Protein content of human pancreatic ductal adenocarcinoma tumors [1-276 of 8851]

Tumor tissue was surgically removed from patients with pancreatic ductal adenocarcinoma who had not received prior treatment. Proteins were measured by tandem mass tag (TMT) mass spectrometry. This cancer arises from the epithelium of the pancreatic ducts and typically sits within a dense fibrous stroma of fibroblasts and extracellular matrix, so bulk tumor samples contain a mixture of cancer cells and surrounding tissue.

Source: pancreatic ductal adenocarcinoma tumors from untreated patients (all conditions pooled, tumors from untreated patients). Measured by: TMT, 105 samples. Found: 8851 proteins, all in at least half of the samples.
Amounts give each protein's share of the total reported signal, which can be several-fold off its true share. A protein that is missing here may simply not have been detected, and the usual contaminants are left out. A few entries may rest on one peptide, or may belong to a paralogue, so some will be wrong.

  Glyceraldehyde-3-phosphate dehydrogenase (GAPDH) [P04406] [8300 ppm]
  Vimentin (VIM) [P08670] [8300 ppm]
  Keratin, type II cytoskeletal 8 (KRT8) [P05787] [6100 ppm]
  Myosin-9 (MYH9) [P35579] [4800 ppm]
  Alpha-1-antitrypsin (SERPINA1) [P01009] [4700 ppm]
  Fibronectin (FN1) [P02751] [4500 ppm]
  Protein S100-A11 (S100A11) [P31949] [4300 ppm]
  Annexin A2 (ANXA2) [P07355] [4000 ppm]
  Transgelin (TAGLN) [Q01995] [4000 ppm]
  Galectin-1 (LGALS1) [P09382] [3900 ppm]
  Alpha-enolase (ENO1) [P06733] [3900 ppm]
  Filamin-A (FLNA) [P21333] [3800 ppm]
  Lumican (LUM) [P51884] [3800 ppm]
  Cofilin-1 (CFL1) [P23528] [3800 ppm]
  Decorin (DCN) [P07585] [3700 ppm]
  Transgelin-2 (TAGLN2) [P37802] [3700 ppm]
  Periostin (POSTN) [Q15063] [3700 ppm]
  Prelamin-A/C (LMNA) [P02545] [3700 ppm]
  Pyruvate kinase PKM (PKM) [P14618] [3700 ppm]
  Protein S100-A6 (S100A6) [P06703] [3600 ppm]
  Phosphoglycerate kinase 1 (PGK1) [P00558] [3600 ppm]
  Keratin, type I cytoskeletal 19 (KRT19) [P08727] [3500 ppm]
  Triosephosphate isomerase (TPI1) [P60174] [3300 ppm]
  Versican core protein (VCAN) [P13611] [3300 ppm]
  Macrophage migration inhibitory factor (MIF) [P14174] [3200 ppm]
  Fibrinogen alpha chain (FGA) [P02671] [3000 ppm]
  Adenylyl cyclase-associated protein 1 (CAP1) [Q01518] [3000 ppm]
  Calreticulin (CALR) [P27797] [2900 ppm]
  Elongation factor 1-alpha 1 (EEF1A1) [P68104] [2900 ppm]
  Heterogeneous nuclear ribonucleoproteins A2/B1 (HNRNPA2B1) [P22626] [2900 ppm]
  Collagen alpha-1(I) chain (COL1A1) [P02452] [2700 ppm]
  Endoplasmin (HSP90B1) [P14625] [2700 ppm]
  Fibrinogen beta chain (FGB) [P02675] [2700 ppm]
  Apolipoprotein A-I (APOA1) [P02647] [2700 ppm]
  Tropomyosin alpha-1 chain (TPM1) [P09493] [2600 ppm]
  Heat shock cognate 71 kDa protein (HSPA8) [P11142] [2600 ppm]
  Complement C3 (C3) [P01024] [2600 ppm]
  Tropomyosin alpha-4 chain (TPM4) [P67936] [2500 ppm]
  Moesin (MSN) [P26038] [2500 ppm]
  L-lactate dehydrogenase A chain (LDHA) [P00338] [2500 ppm]
  Keratin, type I cytoskeletal 18 (KRT18) [P05783] [2500 ppm]
  Heat shock protein beta-1 (HSPB1) [P04792] [2500 ppm]
  Vinculin (VCL) [P18206] [2300 ppm]
  Protein disulfide-isomerase (P4HB) [P07237] [2300 ppm]
  Plectin (PLEC) [Q15149] [2300 ppm]
  Biglycan (BGN) [P21810] [2300 ppm]
  Keratin, type II cytoskeletal 7 (KRT7) [P08729] [2200 ppm]
  Serpin H1 (SERPINH1) [P50454] [2200 ppm]
  Alpha-actinin-4 (ACTN4) [O43707] [2200 ppm]
  Fibulin-1 (FBLN1) [P23142] [2100 ppm]
  Annexin A4 (ANXA4) [P09525] [2100 ppm]
  Endoplasmic reticulum chaperone BiP (HSPA5) [P11021] [2100 ppm]
  Caldesmon (CALD1) [Q05682] [2100 ppm]
  14-3-3 protein zeta/delta (YWHAZ) [P63104] [2100 ppm]
  Parkinson disease protein 7 (PARK7) [Q99497] [2100 ppm]
  Thrombospondin-1 (THBS1) [P07996] [2100 ppm]
  Annexin A1 (ANXA1) [P04083] [2100 ppm]
  Cysteine and glycine-rich protein 1 (CSRP1) [P21291] [2100 ppm]
  Immunoglobulin heavy constant alpha 1 (IGHA1) [P01876] [2100 ppm]
  Tropomyosin beta chain (TPM2) [P07951] [2000 ppm]
  Neuroblast differentiation-associated protein AHNAK (AHNAK) [Q09666] [2000 ppm]
  Protein disulfide-isomerase A3 (PDIA3) [P30101] [2000 ppm]
  Collagen alpha-1(XIV) chain (COL14A1) [Q05707] [2000 ppm]
  Profilin-1 (PFN1) [P07737] [1900 ppm]
  SH3 domain-binding glutamic acid-rich-like protein 3 (SH3BGRL3) [Q9H299] [1900 ppm]
  Ezrin (EZR) [P15311] [1900 ppm]
  Prolargin (PRELP) [P51888] [1900 ppm]
  Protein S100-A10 (S100A10) [P60903] [1900 ppm]
  Heterogeneous nuclear ribonucleoprotein K (HNRNPK) [P61978] [1900 ppm]
  LIM and SH3 domain protein 1 (LASP1) [Q14847] [1900 ppm]
  Malate dehydrogenase, cytoplasmic (MDH1) [P40925] [1900 ppm]
  ATP synthase F(1) complex subunit alpha, mitochondrial (ATP5F1A) [P25705] [1800 ppm]
  Nucleolin (NCL) [P19338] [1800 ppm]
  Nucleophosmin (NPM1) [P06748] [1700 ppm]
  Malate dehydrogenase, mitochondrial (MDH2) [P40926] [1700 ppm]
  Immunoglobulin heavy constant mu (IGHM) [P01871] [1700 ppm]
  Prosaposin (PSAP) [P07602] [1700 ppm]
  Protein S100-A4 (S100A4) [P26447] [1600 ppm]
  ENSG00000211592 [1600 ppm]
  Tropomyosin alpha-3 chain (TPM3) [P06753] [1600 ppm]
  Ribosome-binding protein 1 (RRBP1) [Q9P2E9] [1600 ppm]
  Protein-glutamine gamma-glutamyltransferase 2 (TGM2) [P21980] [1600 ppm]
  Myosin light polypeptide 6 (MYL6) [P60660] [1600 ppm]
  Peptidyl-prolyl cis-trans isomerase B (PPIB) [P23284] [1600 ppm]
  Collagen alpha-3(VI) chain (COL6A3) [P12111] [1500 ppm]
  Alpha-actinin-1 (ACTN1) [P12814] [1500 ppm]
  Immunoglobulin heavy constant gamma 1 (IGHG1) [P01857] [1500 ppm]
  Alpha-2-HS-glycoprotein (AHSG) [P02765] [1500 ppm]
  Thymosin beta-4 (TMSB4X) [P62328] [1500 ppm]
  Transforming growth factor-beta-induced protein ig-h3 (TGFBI) [Q15582] [1500 ppm]
  Beta-2-glycoprotein 1 (APOH) [P02749] [1500 ppm]
  Talin-1 (TLN1) [Q9Y490] [1500 ppm]
  Heat shock protein HSP 90-beta (HSP90AB1) [P08238] [1500 ppm]
  WD repeat-containing protein 1 (WDR1) [O75083] [1500 ppm]
  Annexin A6 (ANXA6) [P08133] [1500 ppm]
  Vitamin D-binding protein (GC) [P02774] [1400 ppm]
  Haptoglobin (HP) [P00738] [1400 ppm]
  Basement membrane-specific heparan sulfate proteoglycan core protein (HSPG2) [P98160] [1400 ppm]
  Transketolase (TKT) [P29401] [1400 ppm]
  Dihydropyrimidinase-related protein 3 (DPYSL3) [Q14195] [1400 ppm]
  Heat shock protein HSP 90-alpha (HSP90AA1) [P07900] [1400 ppm]
  Hemopexin (HPX) [P02790] [1400 ppm]
  Proteasome activator complex subunit 1 (PSME1) [Q06323] [1400 ppm]
  Large ribosomal subunit protein uL3 (RPL3) [P39023] [1400 ppm]
  Asporin (ASPN) [Q9BXN1] [1300 ppm]
  Heterogeneous nuclear ribonucleoprotein M (HNRNPM) [P52272] [1300 ppm]
  Elongation factor 1-gamma (EEF1G) [P26641] [1300 ppm]
  Small ribosomal subunit protein eS1 (RPS3A) [P61247] [1300 ppm]
  Glucose-6-phosphate isomerase (GPI) [P06744] [1300 ppm]
  Rho GDP-dissociation inhibitor 1 (ARHGDIA) [P52565] [1300 ppm]
  Large ribosomal subunit protein uL5 (RPL11) [P62913] [1300 ppm]
  Alpha-2-macroglobulin (A2M) [P01023] [1300 ppm]
  Elongation factor 1-delta (EEF1D) [P29692] [1300 ppm]
  Polypyrimidine tract-binding protein 1 (PTBP1) [P26599] [1300 ppm]
  Elongation factor 2 (EEF2) [P13639] [1300 ppm]
  Apolipoprotein A-II (APOA2) [P02652] [1200 ppm]
  Alpha-1-acid glycoprotein 1 (ORM1) [P02763] [1200 ppm]
  Collagen alpha-2(I) chain (COL1A2) [P08123] [1200 ppm]
  Thrombospondin-2 (THBS2) [P35442] [1200 ppm]
  Small ribosomal subunit protein eS19 (RPS19) [P39019] [1200 ppm]
  Protein S100-A8 (S100A8) [P05109] [1200 ppm]
  Ceruloplasmin (CP) [P00450] [1200 ppm]
  Alcohol dehydrogenase class-3 (ADH5) [P11766] [1200 ppm]
  Septin-7 (SEPTIN7) [Q16181] [1200 ppm]
  Pigment epithelium-derived factor (SERPINF1) [P36955] [1200 ppm]
  Clusterin (CLU) [P10909] [1200 ppm]
  T-complex protein 1 subunit delta (CCT4) [P50991] [1200 ppm]
  Aldehyde dehydrogenase 1A1 (ALDH1A1) [P00352] [1200 ppm]
  ENSG00000211897 [1200 ppm]
  Protein S100-A9 (S100A9) [P06702] [1200 ppm]
  Alpha-1-antichymotrypsin (SERPINA3) [P01011] [1200 ppm]
  Protein disulfide-isomerase A4 (PDIA4) [P13667] [1200 ppm]
  Kininogen-1 (KNG1) [P01042] [1200 ppm]
  F-actin-capping protein subunit beta (CAPZB) [P47756] [1200 ppm]
  Filamin-B (FLNB) [O75369] [1100 ppm]
  Actin-related protein 2/3 complex subunit 5 (ARPC5) [O15511] [1100 ppm]
  Mimecan (OGN) [P20774] [1100 ppm]
  Calponin-2 (CNN2) [Q99439] [1100 ppm]
  14-3-3 protein epsilon (YWHAE) [P62258] [1100 ppm]
  60 kDa heat shock protein, mitochondrial (HSPD1) [P10809] [1100 ppm]
  PDZ and LIM domain protein 5 (PDLIM5) [Q96HC4] [1100 ppm]
  Macrophage-capping protein (CAPG) [P40121] [1100 ppm]
  Calnexin (CANX) [P27824] [1100 ppm]
  Carboxypeptidase B (CPB1) [P15086] [1100 ppm]
  Collagen alpha-1(XII) chain (COL12A1) [Q99715] [1100 ppm]
  Major vault protein (MVP) [Q14764] [1100 ppm]
  Ubiquitin-like modifier-activating enzyme 1 (UBA1) [P22314] [1100 ppm]
  Prohibitin-2 (PHB2) [Q99623] [1100 ppm]
  Vitronectin (VTN) [P04004] [1100 ppm]
  Phosphatidylethanolamine-binding protein 1 (PEBP1) [P30086] [1100 ppm]
  Transaldolase (TALDO1) [P37837] [1100 ppm]
  Isocitrate dehydrogenase [NADP] cytoplasmic (IDH1) [O75874] [1100 ppm]
  Peroxiredoxin-2 (PRDX2) [P32119] [1100 ppm]
  Coactosin-like protein (COTL1) [Q14019] [1100 ppm]
  14-3-3 protein gamma (YWHAG) [P61981] [1100 ppm]
  Heterogeneous nuclear ribonucleoprotein A3 (HNRNPA3) [P51991] [1000 ppm]
  Small ribosomal subunit protein uS7 (RPS5) [P46782] [1000 ppm]
  Spectrin alpha chain, non-erythrocytic 1 (SPTAN1) [Q13813] [1000 ppm]
  Complement factor H (CFH) [P08603] [1000 ppm]
  Chloride intracellular channel protein 1 (CLIC1) [O00299] [1000 ppm]
  Coronin-1A (CORO1A) [P31146] [1000 ppm]
  Src substrate cortactin (CTTN) [Q14247] [1000 ppm]
  Neutral alpha-glucosidase AB (GANAB) [Q14697] [1000 ppm]
  Transitional endoplasmic reticulum ATPase (VCP) [P55072] [1000 ppm]
  Small ribosomal subunit protein eS7 (RPS7) [P62081] [1000 ppm]
  Clathrin heavy chain 1 (CLTC) [Q00610] [990 ppm]
  Immunoglobulin lambda-like polypeptide 5 (IGLL5) [B9A064] [980 ppm]
  Heterogeneous nuclear ribonucleoprotein D0 (HNRNPD) [Q14103] [980 ppm]
  GTP-binding nuclear protein Ran (RAN) [P62826] [970 ppm]
  Fascin (FSCN1) [Q16658] [970 ppm]
  Actin-related protein 3 (ACTR3) [P61158] [970 ppm]
  Heterogeneous nuclear ribonucleoprotein U (HNRNPU) [Q00839] [970 ppm]
  Protein disulfide-isomerase A6 (PDIA6) [Q15084] [960 ppm]
  Calponin-3 (CNN3) [Q15417] [960 ppm]
  TATA-binding protein-associated factor 2N (TAF15) [Q92804] [960 ppm]
  Splicing factor, proline- and glutamine-rich (SFPQ) [P23246] [950 ppm]
  Microtubule-associated protein 4 (MAP4) [P27816] [950 ppm]
  Myosin-10 (MYH10) [P35580] [950 ppm]
  X-ray repair cross-complementing protein 5 (XRCC5) [P13010] [940 ppm]
  ATP synthase F(1) complex subunit beta, mitochondrial (ATP5F1B) [P06576] [940 ppm]
  Carboxypeptidase A1 (CPA1) [P15085] [940 ppm]
  Hepatoma-derived growth factor (HDGF) [P51858] [930 ppm]
  Small ribosomal subunit protein eS6 (RPS6) [P62753] [930 ppm]
  Myosin-11 (MYH11) [P35749] [930 ppm]
  Destrin (DSTN) [P60981] [930 ppm]
  Spectrin beta chain, non-erythrocytic 1 (SPTBN1) [Q01082] [920 ppm]
  Small ribosomal subunit protein uS5 (RPS2) [P15880] [910 ppm]
  Histone H1.0 (H1-0) [P07305] [910 ppm]
  Peroxiredoxin-6 (PRDX6) [P30041] [910 ppm]
  Plastin-2 (LCP1) [P13796] [910 ppm]
  Non-selective voltage-gated ion channel VDAC1 (VDAC1) [P21796] [910 ppm]
  Plastin-3 (PLS3) [P13797] [900 ppm]
  Galectin-3 (LGALS3) [P17931] [890 ppm]
  Small ribosomal subunit protein uS3 (RPS3) [P23396] [880 ppm]
  Glutathione S-transferase omega-1 (GSTO1) [P78417] [880 ppm]
  14-3-3 protein beta/alpha (YWHAB) [P31946] [880 ppm]
  Olfactomedin-4 (OLFM4) [Q6UX06] [870 ppm]
  Prothymosin alpha (PTMA) [P06454] [870 ppm]
  Pancreatic triacylglycerol lipase (PNLIP) [P16233] [870 ppm]
  Large ribosomal subunit protein eL33 (RPL35A) [P18077] [870 ppm]
  Small ribosomal subunit protein RACK1 (RACK1) [P63244] [870 ppm]
  Dolichyl-diphosphooligosaccharide--protein glycosyltransferase subunit 1 (RPN1) [P04843] [860 ppm]
  Lamin-B1 (LMNB1) [P20700] [860 ppm]
  Inter-alpha-trypsin inhibitor heavy chain H2 (ITIH2) [P19823] [860 ppm]
  Lamin-B2 (LMNB2) [Q03252] [860 ppm]
  Histone H1.5 (H1-5) [P16401] [860 ppm]
  Plasma protease C1 inhibitor (SERPING1) [P05155] [850 ppm]
  Rho GDP-dissociation inhibitor 2 (ARHGDIB) [P52566] [850 ppm]
  Ras GTPase-activating-like protein IQGAP1 (IQGAP1) [P46940] [850 ppm]
  PDZ and LIM domain protein 7 (PDLIM7) [Q9NR12] [850 ppm]
  Rab GDP dissociation inhibitor beta (GDI2) [P50395] [840 ppm]
  Death-associated protein 1 (DAP) [P51397] [840 ppm]
  Thymidine phosphorylase (TYMP) [P19971] [840 ppm]
  Cytosol aminopeptidase (LAP3) [P28838] [830 ppm]
  Glycine amidinotransferase, mitochondrial (GATM) [P50440] [820 ppm]
  Cytosolic non-specific dipeptidase (CNDP2) [Q96KP4] [820 ppm]
  High mobility group protein HMG-I/HMG-Y (HMGA1) [P17096] [810 ppm]
  6-phosphogluconate dehydrogenase, decarboxylating (PGD) [P52209] [810 ppm]
  Coagulation factor XIII A chain (F13A1) [P00488] [810 ppm]
  Tenascin (TNC) [P24821] [800 ppm]
  Transcription intermediary factor 1-beta (TRIM28) [Q13263] [800 ppm]
  Annexin A3 (ANXA3) [P12429] [800 ppm]
  Large ribosomal subunit protein P2 (RPLP2) [P05387] [800 ppm]
  Palladin (PALLD) [Q8WX93] [800 ppm]
  ENSG00000153113 [800 ppm]
  Phosphoglucomutase-1 (PGM1) [P36871] [800 ppm]
  Perilipin-3 (PLIN3) [O60664] [800 ppm]
  Heat shock 70 kDa protein 4 (HSPA4) [P34932] [790 ppm]
  Leukocyte elastase inhibitor (SERPINB1) [P30740] [790 ppm]
  Large ribosomal subunit protein uL18 (RPL5) [P46777] [790 ppm]
  Colipase (CLPS) [P04118] [790 ppm]
  Tripeptidyl-peptidase 1 (TPP1) [O14773] [790 ppm]
  Peroxiredoxin-5, mitochondrial (PRDX5) [P30044] [790 ppm]
  Zyxin (ZYX) [Q15942] [780 ppm]
  Non-histone chromosomal protein HMG-14 (HMGN1) [P05114] [780 ppm]
  Galectin-4 (LGALS4) [P56470] [780 ppm]
  Collagen alpha-1(VI) chain (COL6A1) [P12109] [780 ppm]
  Hemoglobin subunit delta (HBD) [P02042] [780 ppm]
  14-3-3 protein theta (YWHAQ) [P27348] [770 ppm]
  Large ribosomal subunit protein eL21 (RPL21) [P46778] [770 ppm]
  Small ribosomal subunit protein eS28 (RPS28) [P62857] [770 ppm]
  Elongation factor 1-beta (EEF1B2) [P24534] [760 ppm]
  Histone H2AX (H2AX) [P16104] [760 ppm]
  Pro-glucagon (GCG) [P01275] [760 ppm]
  Dihydropyrimidinase-related protein 2 (DPYSL2) [Q16555] [760 ppm]
  Adapter SH3BGRL (SH3BGRL) [O75368] [750 ppm]
  Inter-alpha-trypsin inhibitor heavy chain H4 (ITIH4) [Q14624] [750 ppm]
  Scavenger receptor cysteine-rich type 1 protein M130 (CD163) [Q86VB7] [750 ppm]
  Four and a half LIM domains protein 2 (FHL2) [Q14192] [750 ppm]
  Fibulin-2 (FBLN2) [P98095] [750 ppm]
  Actin-related protein 2/3 complex subunit 3 (ARPC3) [O15145] [740 ppm]
  Large ribosomal subunit protein eL8 (RPL7A) [P62424] [740 ppm]
  Caveolae-associated protein 1 (CAVIN1) [Q6NZI2] [740 ppm]
  Cytochrome c oxidase subunit 6B1 (COX6B1) [P14854] [740 ppm]
  Large ribosomal subunit protein eL32 (RPL32) [P62910] [740 ppm]
  Non-POU domain-containing octamer-binding protein (NONO) [Q15233] [730 ppm]
  Large ribosomal subunit protein uL10 (RPLP0) [P05388] [720 ppm]
  Aldo-keto reductase family 1 member A1 (AKR1A1) [P14550] [720 ppm]
  Large ribosomal subunit protein eL15 (RPL15) [P61313] [720 ppm]
  Small ribosomal subunit protein uS9 (RPS16) [P62249] [710 ppm]
  Inter-alpha-trypsin inhibitor heavy chain H1 (ITIH1) [P19827] [710 ppm]
  Glycogen phosphorylase, brain form (PYGB) [P11216] [710 ppm]
  Poly [ADP-ribose] polymerase 1 (PARP1) [P09874] [700 ppm]
  Dermatopontin (DPT) [Q07507] [700 ppm]
  Calponin-1 (CNN1) [P51911] [700 ppm]
  Large ribosomal subunit protein eL13 (RPL13) [P26373] [700 ppm]
  Serine/arginine-rich splicing factor 3 (SRSF3) [P84103] [690 ppm]
  Septin-2 (SEPTIN2) [Q15019] [690 ppm]
  Small ribosomal subunit protein uS17 (RPS11) [P62280] [690 ppm]
  T-complex protein 1 subunit beta (CCT2) [P78371] [690 ppm]
  Thioredoxin domain-containing protein 5 (TXNDC5) [Q8NBS9] [690 ppm]
  Galectin-3-binding protein (LGALS3BP) [Q08380] [690 ppm]
  Laminin subunit gamma-1 (LAMC1) [P11047] [680 ppm]
  Trifunctional enzyme subunit alpha, mitochondrial (HADHA) [P40939] [680 ppm]
  Stress-induced-phosphoprotein 1 (STIP1) [P31948] [680 ppm]
  Small ribosomal subunit protein uS12 (RPS23) [P62266] [680 ppm]

The most abundant proteins mix epithelial keratins typical of ductal cells (KRT8, KRT18, KRT19, KRT7) with vimentin and extracellular matrix components such as fibronectin, periostin, lumican, decorin, versican, biglycan and collagen I. Vimentin and the matrix proteins reflect the desmoplastic stroma that surrounds these tumors. Plasma proteins such as alpha-1-antitrypsin, fibrinogen chains, apolipoprotein A-I and complement C3 rank highly and mostly reflect blood and interstitial fluid in the tissue, alongside glycolytic enzymes like GAPDH, alpha-enolase and pyruvate kinase.